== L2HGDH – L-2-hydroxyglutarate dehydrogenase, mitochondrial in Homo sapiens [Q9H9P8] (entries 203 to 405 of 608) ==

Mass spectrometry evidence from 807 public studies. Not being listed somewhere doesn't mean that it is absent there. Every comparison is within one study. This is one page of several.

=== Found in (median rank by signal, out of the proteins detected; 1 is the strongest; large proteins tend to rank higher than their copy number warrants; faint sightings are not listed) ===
• KCNR cells; #3100 of 8700 (1 study)
• cardiac microtissues; #1700 of 2800 (1 study)
• U-87 MG cells; #2900 of 7900 (2 studies, 1900 to 4000)
• Huh7 cells (Homo sapiens with SARS coronavirus); #2600 of 6500 (1 study)
• subcutaneous adipose tissue; #2100 of 3900 (3 studies, 1100 to 2600)
• TT cells; #3000 of 8100 (1 study)
• A549 cells; #2700 of 6700 (22 studies, middle half 2300 to 3100)
• HSC-6 cells; #1900 of 3200 (1 study)
• bile duct; #2300 of 4600 (1 study)
• cultured cancer cells; #3000 of 8300 (1 study)
• CD34+ hematopoietic stem/progenitor cells; #2800 of 7000 (1 study)
• HMC3 cells; #3000 of 8100 (2 studies, 2500 to 3500)
• A673 cells; #2700 of 6300 (1 study)
• liver metastasis; #2800 of 7000 (1 study)
• HCT116 cells; #2600 of 6100 (22 studies, middle half 2400 to 3100)
• SK-MEL-28 cells; #3500 of 11000 (1 study)
• BT-474 cells; #2600 of 5800 (4 studies, 1800 to 3500)
• retinal pigment epithelium; #2800 of 7100 (1 study)
• EA.hy926 cells; #3000 of 7900 (2 studies, 2800 to 3200)
• white matter; #2500 of 5200 (2 studies, 2100 to 2800)
• COR-L24 cells; #3100 of 8500 (1 study)
• JHOC-5 cells; #2800 of 6900 (2 studies, 2100 to 3600)
• HEK293 cells; #2800 of 7000 (33 studies, middle half 2100 to 3400)
• CD8+ CAR-T cells; #2700 of 6400 (1 study)
• T47D cells; #2200 of 4300 (6 studies, 1600 to 3300)
• ovarian carcinoma; #2300 of 4400 (1 study)
• organotypic epidermis; #2800 of 6700 (1 study)
• NBL-S cells; #2100 of 3900 (1 study)
• HCC1937 cells; #2200 of 4100 (1 study)
• PNT1A cells; #2500 of 5300 (1 study)
• KG-1 cells; #2700 of 6000 (1 study)
• ovarian tumor; #3000 of 7300 (3 studies, 2900 to 3400)
• SK-MEL-2 cells; #2800 of 6600 (1 study)
• HPAF-II cells; #2400 of 4900 (1 study)
• AMO-1 cells; #2500 of 5300 (1 study)
• HAP1 cells; #2900 of 7100 (10 studies, middle half 2500 to 3200)
• A1847 cells; #2300 of 4400 (1 study)
• cerebellum; #2100 of 3700 (4 studies, 1400 to 2700)
• iPSC-derived cardioids; #2400 of 4600 (1 study)
• UPMM2 cells; #1900 of 3000 (1 study)
• HPAC cells; #2700 of 6100 (1 study)
• premotor cortex; #2100 of 3700 (1 study)
• H4 neuroglioma cells; #2100 of 3500 (1 study)
• Jurkat cells; #2800 of 6500 (13 studies, middle half 2300 to 3000)
• patient-derived glioblastoma cells; #2200 of 4100 (1 study)
• UPMD2 cells; #2000 of 3200 (1 study)
• A549 cells (Homo sapiens with Simian adenovirus Y25 with Severe acute respiratory syndrome coronavirus 2); #2800 of 6400 (1 study)
• tumor pericytes; #2600 of 5600 (1 study)
• pancreatic neuroendocrine neoplasm; #2900 of 7000 (1 study)
• ME-1 cells; #2700 of 5800 (1 study)
• K562 cells; #3000 of 7000 (15 studies, middle half 2800 to 3600)
• imBMEP-A cells; #2100 of 3500 (1 study)
• exocrine pancreas; #2700 of 5800 (2 studies, 2100 to 3300)
• UPMM3 cells; #2000 of 3200 (1 study)
• T cells; #2600 of 5100 (3 studies, 2200 to 3600)
• osteosarcoma cells; #3000 of 7100 (1 study)
• epithelial cells; #1900 of 2900 (1 study)
• iPSC-derived neuronal cells; #3100 of 7600 (1 study)
• colorectal adenoma; #2600 of 5200 (2 studies)
• temporal lobe; #2200 of 3800 (1 study)
• esophagus; #2700 of 5800 (3 studies, 2000 to 3600)
• Ramos cells; #2700 of 5500 (4 studies, 1400 to 3800)
• AGS cells; #2900 of 6500 (2 studies)
• Huh7 cells (Homo sapiens with MERS coronavirus); #3000 of 6900 (1 study)
• SK-BR-3 cells; #2100 of 3200 (1 study)
• colon mucosa; #2500 of 4900 (1 study)
• stem cell-derived cardiomyocyte aggregates; #2300 of 4000 (1 study)
• SK-MEL-147 cells; #3200 of 8000 (1 study)
• BxPC-3 cells; #2100 of 3400 (2 studies)
• iPSC-derived neural cells; #3300 of 8300 (1 study)
• rectal cancer; #2300 of 4000 (1 study)
• giant cell tumor of bone cells; #3100 of 7000 (1 study)
• HaCaT cells; #2800 of 5800 (5 studies, 1200 to 2900)
• HEK293T cells; #2900 of 6300 (30 studies, middle half 2400 to 3700)
• iPSC-derived neurons; #3200 of 7500 (4 studies, 2300 to 4500)
• HaCaT cells (Homo sapiens with Human alphaherpesvirus 1); #2800 of 5800 (1 study)
• lung; #3200 of 7300 (4 studies, 2100 to 5900)
• mobilized peripheral blood CD34+ cells; #3400 of 8300 (1 study)
• A549-ACE2 cells (Homo sapiens with Severe acute respiratory syndrome coronavirus 2); #2900 of 6000 (2 studies, 2800 to 3000)
• cortical organoids; #2600 of 4800 (3 studies, 2200 to 2700)
• MOLT-4 cells; #2800 of 5600 (2 studies, 2500 to 3100)
• GAMG cells; #3100 of 7000 (2 studies, 2800 to 3400)
• OMM2.5 cells; #2200 of 3400 (1 study)
• Ewing sarcoma xenograft tumors (Homo sapiens with Mus musculus); #2800 of 5600 (1 study)
• SH-SY5Y cells; #3300 of 7500 (11 studies, middle half 3200 to 3600)
• JJN-3 cells; #3400 of 8400 (1 study)
• pheochromocytoma cells; #2300 of 3600 (1 study)
• OE19 cells; #2100 of 3200 (1 study)
• leukemic stem/progenitor cells; #3300 of 7800 (1 study)
• 451Lu cells; #2400 of 4000 (1 study)
• DLD-1 cells; #3600 of 8900 (3 studies, 3100 to 5000)
• entorhinal cortex; #2600 of 4800 (1 study)
• brainstem; #2400 of 4000 (1 study)
• iPSC-derived microglia; #3100 of 6700 (2 studies, 2000 to 4300)
• transplanted colon organoids; #2600 of 4700 (1 study)
• MDA-MB-415 cells; #2400 of 4000 (1 study)
• THP-1 macrophages (Homo sapiens with Vaccinia virus); #3200 of 7200 (1 study)
• DAOY cells; #2900 of 5900 (2 studies, 2800 to 3100)
• fibroblasts; #2700 of 5000 (2 studies, 1700 to 3700)
• HUVEC-CS cells; #2900 of 5900 (1 study)
• skin organoid epidermis; #3200 of 7100 (1 study)
• cardiac organoids; #2800 of 5200 (2 studies, 2300 to 3200)
• peripheral blood leukocytes; #2400 of 4100 (1 study)
• A549-ACE2 cells; #3000 of 6000 (2 studies, 2800 to 3100)
• NB1 cells; #3500 of 8300 (2 studies, 3300 to 3700)
• OVCAR-8 cells; #3100 of 6300 (2 studies, 2300 to 3800)
• A375R cells; #2900 of 5600 (1 study)
• MDA-MB-231 cells; #3100 of 6500 (10 studies, middle half 2500 to 4000)
• pancreatic duct-like organoids; #2800 of 5200 (2 studies, 2400 to 3200)
• foreskin fibroblasts; #3700 of 9000 (1 study)
• colon cancer cells; #3000 of 6100 (1 study)
• OKF6/TERT1 cells; #2500 of 4100 (1 study)
• cultured adipocytes; #3000 of 6000 (1 study)
• SCC61 cells; #2200 of 3300 (1 study)
• iPSC-derived dopaminergic neurons; #3700 of 8800 (1 study)
• limbal epithelial stem cells; #2500 of 4100 (1 study)
• NCI-H929 cells; #3600 of 8500 (1 study)
• olfactory bulb; #2300 of 3300 (1 study)
• medulloblastoma; #3500 of 7700 (2 studies, 2800 to 4100)
• MOLM-13 cells; #3000 of 5800 (3 studies, 2500 to 3300)
• acute myeloid leukemia cells; #2600 of 4300 (1 study)
• hippocampus; #2700 of 4700 (2 studies, 2100 to 3300)
• HT-29 cells; #3400 of 7500 (5 studies, 2000 to 4600)
• neural stem cells; #3600 of 8400 (2 studies, 3200 to 4000)
• SK-N-BE(2) cells (Homo sapiens with Human alphaherpesvirus 3); #3000 of 5600 (1 study)
• dentate gyrus; #2800 of 4900 (1 study)
• keratinocytes; #2600 of 4100 (4 studies, 2300 to 3300)
• hematopoietic stem cells; #2400 of 3500 (1 study)
• SKOV3-IP1 cells; #3200 of 6300 (1 study)
• hippocampal graft (Homo sapiens with Mus musculus); #3600 of 7600 (1 study)
• neural progenitor cells; #3500 of 7500 (2 studies, 2900 to 4200)
• induced neurons; #3600 of 7600 (3 studies, 2200 to 4100)
• ERα-CALUX cells; #2800 of 4700 (1 study)
• glioblastoma cells; #3500 of 7200 (3 studies, 3500 to 5400)
• T2 cells; #2800 of 4700 (1 study)
• NIH:OVCAR-3 cells; #2900 of 4900 (1 study)
• HepG2 cells; #3600 of 7700 (13 studies, middle half 2900 to 4200)
• bone marrow plasma cells; #2900 of 4900 (2 studies, 2100 to 3800)
• HEK293A cells; #2800 of 4400 (1 study)
• SK-N-BE(2)-C cells; #2900 of 4700 (1 study)
• AsPC-1 cells; #3000 of 5300 (2 studies, 2500 to 3500)
• melanoma; #3600 of 7400 (2 studies, 2000 to 5200)
• luminal progenitor cells; #3200 of 5800 (1 study)
• hESC-derived organoids; #3500 of 7200 (1 study)
• Ewing sarcoma cells; #3600 of 7300 (1 study)
• A549-ACE2 cells (Homo sapiens with Severe acute respiratory syndrome-related coronavirus); #3200 of 5700 (1 study)
• AML cells; #3200 of 5800 (4 studies, 3000 to 3300)
• Panc-1 cells; #3400 of 6600 (5 studies, 3100 to 4000)
• SCC13 cells; #2800 of 4400 (1 study)
• AML blasts; #3200 of 5800 (2 studies, 3100 to 3300)
• frontal cortex; #3100 of 5500 (2 studies, 2400 to 3900)
• NCI-H292 cells; #3300 of 6000 (1 study)
• SW1990 cells; #3500 of 7000 (1 study)
• choroid plexus organoids; #3400 of 6300 (1 study)
• umbilical vein endothelial cells; #3400 of 6500 (1 study)
• MUTZ-3 cells; #2800 of 4200 (1 study)
• exocrine pancreas parenchyma; #3300 of 5900 (1 study)
• CA1 region of hippocampus; #3100 of 5300 (1 study)
• SK-OV-3 cells; #2700 of 3900 (2 studies, 2000 to 3300)
• PLB-985 cells; #3300 of 5900 (1 study)
• ChiPS4 cells; #2700 of 3900 (1 study)
• colon; #2800 of 4400 (4 studies, 1300 to 3200)
• pancreatic stellate cells; #2800 of 4200 (1 study)
• U1 cells (Homo sapiens with Human immunodeficiency virus 1); #3500 of 6400 (1 study)
• peripheral blood leukemia cells; #3300 of 5600 (3 studies, 2400 to 3600)
• Kasumi-1 cells; #3400 of 5900 (1 study)
• naive T cells; #3200 of 5400 (1 study)
• IGROV1 cells; #3200 of 5200 (1 study)
• A375 cells; #3500 of 6200 (7 studies, 2400 to 4200)
• head and neck squamous cell carcinoma tumor; #4200 of 9200 (1 study)
• SNU-423 cells; #3600 of 6600 (1 study)
• peripheral blood mononuclear cells; #3500 of 6100 (4 studies, 1800 to 4100)
• astrocytes (Homo sapiens with Severe acute respiratory syndrome coronavirus 2); #3300 of 5600 (1 study)
• astrocytes (Homo sapiens with Human immunodeficiency virus 1 with Severe acute respiratory syndrome coronavirus 2); #3300 of 5600 (1 study)
• midbrain organoids; #3500 of 6300 (1 study)
• T-ALL cells; #3900 of 7500 (1 study)
• HT-1080 cells; #4100 of 8500 (2 studies, 3600 to 4600)
• iPSC-derived retinal pigment epithelium; #3900 of 7600 (1 study)
• ML-2 cells; #3400 of 5800 (1 study)
• microglia; #3800 of 7200 (1 study)
• LNCaP AI cells; #3700 of 6700 (1 study)
• H9 embryonic stem cells; #3000 of 4600 (1 study)
• OVSAHO cells; #3200 of 5000 (1 study)
• EOL-1 cells; #3500 of 5900 (1 study)
• medulloblastoma tumor; #4100 of 8300 (1 study)
• OPM-2 cells; #4100 of 8100 (1 study)
• JeKo-1 cells; #3400 of 5500 (1 study)
• tumor; #3600 of 6200 (1 study)
• pluripotent stem cells; #3400 of 5600 (1 study)
• Mast97 cells; #4300 of 8700 (1 study)
• iPSC-derived midbrain dopaminergic neurons; #3800 of 6800 (2 studies, 3700 to 3900)
• OE33 cells; #3400 of 5500 (1 study)
• DKFZ-BT40 cells; #3500 of 5600 (1 study)
• U-937 cells; #3700 of 6400 (3 studies, 2600 to 4000)
• skin; #3300 of 5100 (2 studies, 3100 to 3500)
• T-REx-293 cells; #4400 of 8900 (1 study)
• cerebral organoids; #3800 of 6800 (5 studies, 2300 to 5200)
• OCI-AML5 cells; #3600 of 5900 (1 study)
• QBI-293 cells; #3900 of 7000 (1 study)
• astrocytes; #3500 of 5600 (1 study)
• MV4-11 cells; #3900 of 7000 (4 studies, 3000 to 4400)
• NB4 cells; #3600 of 6000 (1 study)
• blastocyst; #3500 of 5800 (1 study)